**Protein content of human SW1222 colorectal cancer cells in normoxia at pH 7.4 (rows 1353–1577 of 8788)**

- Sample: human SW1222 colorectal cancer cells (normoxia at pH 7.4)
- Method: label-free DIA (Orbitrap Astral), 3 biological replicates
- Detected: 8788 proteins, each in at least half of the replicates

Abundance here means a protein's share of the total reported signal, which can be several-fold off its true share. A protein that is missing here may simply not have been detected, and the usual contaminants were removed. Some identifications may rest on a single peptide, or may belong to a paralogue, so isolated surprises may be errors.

1353. NUDT9 — 94 ppm
1354. PPP5C — 94 ppm
1355. FAM98B — 94 ppm
1356. QDPR — 94 ppm
1357. MRPL1 — 94 ppm
1358. CNP — 94 ppm
1359. DDRGK1 — 94 ppm
1360. AKR7A2 — 94 ppm
1361. ELOC — 94 ppm
1362. BPTF — 93 ppm
1363. NOSIP — 93 ppm
1364. SMC2 — 93 ppm
1365. LPP — 93 ppm
1366. NHERF1 — 93 ppm
1367. FAM177A1 — 93 ppm
1368. ERLIN2 — 93 ppm
1369. TUBG1 — 93 ppm
1370. NDUFV2 — 93 ppm
1371. RBM25 — 93 ppm
1372. EIF2S2 — 93 ppm
1373. SCAMP4 — 93 ppm
1374. SELENBP1 — 93 ppm
1375. POLR1G — 92 ppm
1376. TNPO1 — 92 ppm
1377. GALK2 — 92 ppm
1378. GCSH — 92 ppm
1379. MOGS — 92 ppm
1380. NUP35 — 92 ppm
1381. SEPTIN6 — 92 ppm
1382. RSAD1 — 92 ppm
1383. CSNK2B — 92 ppm
1384. RAP1GDS1 — 92 ppm
1385. NDUFS5 — 92 ppm
1386. RAB13 — 92 ppm
1387. IVD — 92 ppm
1388. HEXB — 91 ppm
1389. ARHGDIA — 91 ppm
1390. PTRH2 — 91 ppm
1391. IMPA1 — 91 ppm
1392. AP2B1 — 91 ppm
1393. POLR2B — 91 ppm
1394. NOC2L — 91 ppm
1395. CLPX — 91 ppm
1396. M6PR — 91 ppm
1397. ILVBL — 91 ppm
1398. PRPF6 — 91 ppm
1399. SURF6 — 91 ppm
1400. PBDC1 — 91 ppm
1401. NSDHL — 91 ppm
1402. SCAF8 — 91 ppm
1403. SH3GL1 — 90 ppm
1404. CCDC124 — 90 ppm
1405. LSM14B — 90 ppm
1406. ZNF638 — 90 ppm
1407. PARD3 — 90 ppm
1408. PPP1R2 — 90 ppm
1409. SNX1 — 90 ppm
1410. PSRC1 — 90 ppm
1411. HEBP2 — 90 ppm
1412. EMC8 — 89 ppm
1413. SF3B4 — 89 ppm
1414. ILKAP — 89 ppm
1415. PBK — 89 ppm
1416. CISD3 — 89 ppm
1417. TPR — 89 ppm
1418. BCCIP — 89 ppm
1419. C11orf98 — 89 ppm
1420. PPP1R12A — 89 ppm
1421. PMPCB — 89 ppm
1422. CLIP2 — 88 ppm
1423. ITPK1 — 88 ppm
1424. EPHX1 — 88 ppm
1425. DIS3 — 88 ppm
1426. EMC7 — 88 ppm
1427. FHL2 — 88 ppm
1428. LRPAP1 — 88 ppm
1429. PPIE — 88 ppm
1430. CCDC47 — 88 ppm
1431. IST1 — 88 ppm
1432. EPPK1 — 88 ppm
1433. API5 — 88 ppm
1434. MTCH1 — 88 ppm
1435. DCXR — 88 ppm
1436. RABL3 — 88 ppm
1437. ARF6 — 88 ppm
1438. PSMB1 — 88 ppm
1439. PPP1R7 — 88 ppm
1440. PDXDC1 — 88 ppm
1441. CBR3 — 88 ppm
1442. TLN2 — 88 ppm
1443. SARS1 — 87 ppm
1444. GORASP2 — 87 ppm
1445. WBP11 — 87 ppm
1446. LGMN — 87 ppm
1447. MRPS17 — 87 ppm
1448. DPM1 — 87 ppm
1449. RPRD1B — 87 ppm
1450. PSMD5 — 87 ppm
1451. ACAA1 — 87 ppm
1452. PDCL3 — 87 ppm
1453. SEC16A — 87 ppm
1454. DDX23 — 87 ppm
1455. UBXN1 — 87 ppm
1456. DIDO1 — 86 ppm
1457. UQCRQ — 86 ppm
1458. ELOF1 — 86 ppm
1459. TERF2IP — 86 ppm
1460. APOO — 86 ppm
1461. ZPR1 — 86 ppm
1462. PRKAR2A — 86 ppm
1463. ATP5F1D — 86 ppm
1464. ENSA — 86 ppm
1465. UBAC1 — 86 ppm
1466. EEF1E1 — 86 ppm
1467. U2AF2 — 86 ppm
1468. AGMAT — 86 ppm
1469. PMVK — 86 ppm
1470. REPIN1 — 86 ppm
1471. ZMPSTE24 — 86 ppm
1472. KPNA7 — 86 ppm, detected in 2 of 3
1473. MEAK7 — 86 ppm
1474. LRRFIP1 — 85 ppm
1475. VAT1 — 85 ppm
1476. ACIN1 — 85 ppm
1477. DCP1A — 85 ppm
1478. TIMM44 — 85 ppm
1479. EIF2A — 85 ppm
1480. LMO7 — 85 ppm
1481. DNAJC19 — 85 ppm
1482. ZW10 — 85 ppm
1483. SUDS3 — 85 ppm
1484. EBNA1BP2 — 85 ppm
1485. TIMM50 — 85 ppm
1486. RRS1 — 84 ppm
1487. GDI1 — 84 ppm
1488. TMT1B — 84 ppm
1489. POLD3 — 84 ppm
1490. PRKRA — 84 ppm
1491. CYP4X1 — 84 ppm
1492. UGGT1 — 84 ppm
1493. CREB1 — 84 ppm
1494. EIF1 — 84 ppm
1495. PRPF4 — 84 ppm
1496. BZW1 — 84 ppm
1497. SHMT1 — 84 ppm
1498. LANCL1 — 84 ppm
1499. SULT1A1 — 84 ppm
1500. TIMM23 — 83 ppm
1501. THUMPD1 — 83 ppm
1502. EIF3J — 83 ppm
1503. PREB — 83 ppm
1504. RAE1 — 83 ppm
1505. UBE2S — 83 ppm
1506. MRPL12 — 83 ppm
1507. NUP62 — 83 ppm
1508. TMEM33 — 83 ppm
1509. MRTO4 — 83 ppm
1510. IRF2BP2 — 82 ppm
1511. RALYL — 82 ppm, detected in 2 of 3
1512. NT5DC1 — 82 ppm
1513. SAFB2 — 82 ppm
1514. NUP153 — 82 ppm
1515. STAM — 82 ppm
1516. ADAM10 — 82 ppm
1517. ABCB1 — 82 ppm
1518. MAGT1 — 82 ppm
1519. TPD52L1 — 82 ppm
1520. BDH1 — 82 ppm
1521. POLR1C — 82 ppm
1522. NIT2 — 82 ppm
1523. GATAD2A — 82 ppm
1524. RRP15 — 82 ppm
1525. ASS1 — 81 ppm
1526. MYOF — 81 ppm
1527. DDX54 — 81 ppm
1528. AP3B1 — 81 ppm
1529. GLS — 81 ppm
1530. ZNF609 — 81 ppm
1531. NOP14 — 81 ppm
1532. RAD50 — 81 ppm
1533. MRPL32 — 81 ppm
1534. KPNA4 — 81 ppm
1535. CGN — 81 ppm
1536. ATG3 — 81 ppm
1537. GRB2 — 81 ppm
1538. DNM1L — 80 ppm
1539. NIBAN2 — 80 ppm
1540. FEN1 — 80 ppm
1541. HIP1R — 80 ppm
1542. DNTTIP2 — 80 ppm
1543. DDB1 — 80 ppm
1544. CTSH — 80 ppm
1545. MTCL1 — 80 ppm
1546. ARMC1 — 80 ppm
1547. RNF26 — 80 ppm
1548. OXA1L — 80 ppm
1549. CHMP2B — 80 ppm
1550. DDAH1 — 79 ppm
1551. RBM47 — 79 ppm
1552. NSFL1C — 79 ppm
1553. ELAC2 — 79 ppm
1554. SDCBP — 79 ppm
1555. ACAD9 — 79 ppm
1556. POLR1D — 79 ppm
1557. NDUFA4 — 79 ppm
1558. ACSL4 — 79 ppm
1559. UBTF — 79 ppm
1560. STX6 — 79 ppm
1561. MRPS11 — 79 ppm
1562. NDUFA12 — 79 ppm
1563. UNG — 79 ppm
1564. PMPCA — 78 ppm
1565. DLG3 — 78 ppm
1566. PAK1 — 78 ppm
1567. OTUB1 — 78 ppm
1568. SRP68 — 78 ppm
1569. NOL6 — 78 ppm
1570. PFAS — 78 ppm
1571. CUL4B — 78 ppm
1572. NDUFA10 — 78 ppm
1573. MYO6 — 78 ppm
1574. RBM12 — 78 ppm
1575. DAP3 — 78 ppm
1576. ATP6V1E1 — 78 ppm
1577. SMC3 — 78 ppm